ZNF395 (Zinc finger protein 395), Homo sapiens [Q9H8N7]

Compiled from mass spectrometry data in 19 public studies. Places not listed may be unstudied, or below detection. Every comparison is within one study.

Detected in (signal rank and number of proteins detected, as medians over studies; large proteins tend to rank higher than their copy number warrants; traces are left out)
* RCC4 cells [rank 2900 of 6300 (1 study)]
* intestinal organoid monolayers [rank 3100 of 6300 (1 study)]
* intestinal organoid monolayers (Homo sapiens with microbial community) [rank 3600 of 6300 (1 study)]
* urothelial cells [rank 5000 of 7500 (1 study)]
* urothelial cells (Homo sapiens with BK polyomavirus) [rank 5200 of 7500 (1 study)]
* MDA-MB-468 cells [rank 6700 of 11000 (1 study)]

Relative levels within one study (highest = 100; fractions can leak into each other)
* MCF7 cells 100, LCC2 cells 84, BT-549 cells 78, HCC1569 cells 69, down to SK-BR-3 cells 38
* T47D cells 100, HCC1419 cells 81, MCF7 cells 75, SUM149PT cells 62, down to BT-20 cells 37

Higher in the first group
* TGS1 knockdown vs control shRNA [human acute myeloid leukaemia cells]: quantified only in TGS1 knockdown (n=3)
* EBV infection (4 days) vs uninfected [primary B cells isolated from human peripheral blood and cultured]: 1.8-fold (n=3)
* EBV infection (7 days) vs uninfected [primary B cells isolated from human peripheral blood and cultured]: 1.7-fold (n=3)
* MLN4924 vs DMSO in complete medium [human HEK293T cells]: 2.7-fold (n=4)
* MLN4924 vs DMSO in cysteine-free medium [human HEK293T cells]: 2.5-fold (n=4)
* elesclomol with CuCl2 vs vehicle (DMSO) [human HT-1080 fibrosarcoma cells]: 1.5-fold (n=3)
* EZH2 inhibitor vs DMSO [human OCI-Ly18 diffuse large B cell lymphoma cells]: 2.1-fold (n=4)
* EZH2 inhibitor vs DMSO [human OCI-Ly7 diffuse large B cell lymphoma cells]: 2-fold (n=4)
* hypoxia (1% O2, 24 h) vs normoxia (20% O2, 24 h) [primary proximal tubular epithelial cells cultured from human kidney]: 1.7-fold (n=3)
* EZH2 inhibitor vs DMSO [human SU-DHL-6 diffuse large B cell lymphoma cells]: 1.6-fold (n=4)

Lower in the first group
* triciribine (6 h) vs DMSO (6 h) [human ALL-SIL T-cell acute lymphoblastic leukemia cells]: 1.4-fold (n=4)
* EBV infection (2 days) vs uninfected [primary B cells isolated from human peripheral blood and cultured]: 1.8-fold (n=3)
* CB039 (24 h) vs DMSO [human HCT-116 colon cancer cells]: 2.9-fold (n=4)
* CB093 (24 h) vs DMSO [human HCT-116 colon cancer cells]: 2.1-fold (n=4)
* narciclasine (24 h) vs DMSO [human HMC3 microglial cells]: quantified only in DMSO control (n=3)
* IFN-γ (24 h) vs no IFN-γ, both with negative control siRNA [human NCI-H1944 lung adenocarcinoma cells]: 1.6-fold (n=3)
* IFN-γ (48 h) vs no IFN-γ, both with negative control siRNA [human NCI-H1944 lung adenocarcinoma cells]: 1.7-fold (n=3)

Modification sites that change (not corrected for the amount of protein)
* S248 phosphorylation (Q9H8N7): MRTX1257 (24 h) vs DMSO [human NCI-H358 lung cancer cells]: 1.3-fold lower (n=4)
* S376 phosphorylation (Q9H8N7): 10% serum (10 min) vs untreated [human cardiac myocytes (HCM) in culture]: 3.2-fold higher (n=4)
* S449 phosphorylation (Q9H8N7): 10% serum (10 min) vs untreated [human DLD-1 cells]: 1.6-fold higher (n=4)
* S449 phosphorylation (Q9H8N7): 10% serum (10 min) vs untreated [human HaCaT cells]: 4.3-fold higher (n=4)
* S449 phosphorylation (Q9H8N7): SCF (8 min) vs untreated [human skin-derived mast cells cultured from skin]: quantified only in SCF 8 min (n=3)
* S449 phosphorylation (Q9H8N7): 10 µM L41 (72 h) vs untreated [human U251 glioblastoma cells]: 1.9-fold lower (n=4)
* S451 phosphorylation (Q9H8N7): MRTX1257 (24 h) vs DMSO [human NCI-H358 lung cancer cells]: 1.6-fold lower (n=4)
* S468 phosphorylation (Q9H8N7): additional 10% serum (10 min) vs untreated [human SU-DHL-4 cells]: 83-fold lower (n=4)
* T467 phosphorylation (Q9H8N7): 10% serum (10 min) vs untreated [human HaCaT cells]: 7.7-fold lower (n=4)